Escherichia coli lpoA (Penicillin-binding protein activator LpoA)

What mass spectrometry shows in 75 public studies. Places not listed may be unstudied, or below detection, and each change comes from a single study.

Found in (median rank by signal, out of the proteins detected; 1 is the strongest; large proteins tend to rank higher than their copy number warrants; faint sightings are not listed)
• cultured cells (Escherichia coli with Escherichia virus T7)	no. 680 of 2700 (1 study)
• cultured cells	no. 570 of 1800 (56 studies, middle half 430 to 750)
• cultured cells (Escherichia coli with Piromyces finnis)	no. 590 of 1600 (1 study)
• biofilm	no. 680 of 2100 (2 studies, 530 to 840)
• cultured cells (Escherichia coli with Escherichia phage hildybeyeler)	no. 1000 of 2400 (1 study)
• biofilm (Proteus mirabilis with Escherichia coli with Enterococcus faecalis)	no. 2100 of 5700 (1 study)
• biofilm (Proteus mirabilis with Escherichia coli)	no. 2100 of 5300 (1 study)

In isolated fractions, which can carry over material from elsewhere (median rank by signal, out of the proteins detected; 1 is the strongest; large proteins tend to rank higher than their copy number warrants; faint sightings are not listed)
• cultured cells, membrane vesicles, gradient fraction 8	no. 37 of 2000 (1 study)
• cultured cells, membrane vesicles	no. 34 of 1500 (1 study)
• cultured cells, membrane vesicles, gradient fraction 10	no. 39 of 1100 (1 study)
• cultured cells, outer membrane vesicles	no. 18 of 210 (1 study)
• cultured cells, membrane vesicles, gradient fraction 7	no. 62 of 2000 (1 study)
• cultured cells, membrane vesicles, gradient fraction 11	no. 82 of 1900 (1 study)
• cultured cells, membranes	no. 90 of 1600 (2 studies, 85 to 94)
• cultured cells, membrane vesicles, gradient fraction 6	no. 110 of 2000 (1 study)
• cultured cells, extracellular vesicles	no. 72 of 580 (1 study)
• cultured cells, Tris/Triton X-100-soluble fraction	no. 100 of 820 (1 study)
• cultured cells, membrane vesicles, gradient fraction 5	no. 160 of 2000 (1 study)
• cultured cells, 50S ribosomal particles	no. 130 of 860 (1 study)
• cultured cells, 40S particles	no. 150 of 1000 (1 study)
• cultured cells, membrane vesicles, gradient fraction 4	no. 240 of 2000 (1 study)
• cultured cells, outer membrane	no. 110 of 400 (1 study)
• cultured cells, insoluble fraction	no. 290 of 2000 (2 studies, 220 to 350)
• cultured cells, 30S ribosomal particles	no. 210 of 1000 (1 study)
• cultured cells, 20S particles	no. 240 of 1100 (1 study)

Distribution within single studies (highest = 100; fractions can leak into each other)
• fractions of cultured cells: membrane vesicles 100, membrane vesicles, gradient fraction 8 97, membrane vesicles, gradient fraction 10 84, membrane vesicles, gradient fraction 7 69, down to membrane vesicles, gradient fraction 3 17
• fractions of cultured cells: Tris/Triton X-100-soluble fraction 100, Tris/SDS-soluble fraction 9

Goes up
• 90 min outgrowth vs stationary phase (0 min) — Escherichia coli K-12 cells growing in LB — 3.4× (n=2)
• tusA deletion vs wild type — Escherichia coli BW25113 cells grown anaerobically in LB with nitrate — 1.8× (n=3)
• 0.95 mM glyphosate from start (chronic) vs vehicle control — Escherichia coli K-12 MG1655 cultures in minimal medium — 1.6× (n=3)
• EPEC-2 infection (2 h) vs uninfected — human SNU-C5 colorectal cancer cells — 13× (n=2)
• EPEC-1 TirAA infection (2 h) vs uninfected — human SNU-C5 colorectal cancer cells — 21× (n=2)

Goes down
• exponential phase vs lag phase — OOPS interphase (protein-RNA adducts) from UV-cross-linked Escherichia coli K-12 DH5α cells grown in M9LB medium — 1.5× (n=3)
• early stationary phase vs exponential phase — OOPS interphase (protein-RNA adducts) from UV-cross-linked Escherichia coli K-12 DH5α cells grown in M9LB medium — 1.3× (n=3)
• Resc4 expression vs natural metC expression — soluble fraction of E. coli delta metC cells grown in minimal medium to stationary phase — 1.6× (n=3)

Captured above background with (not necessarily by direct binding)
• RpoB-SPA pull-down vs untagged K12 mock pull-down — anti-FLAG pull-downs from Escherichia coli K12 lysate with TEV elution — 3.1× (n=3, technical repeats)
• DXPS-ABP 1 adduct pull-down vs biotin control — pull-downs from Escherichia coli MG1655 lysate with immobilized DXPS-ABP 1 adducts — 2.2× (n=3, technical repeats)

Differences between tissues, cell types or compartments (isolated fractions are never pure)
• outer membrane vesicles vs parent whole bacteria — Escherichia coli cultured cells — 300× higher (n=3)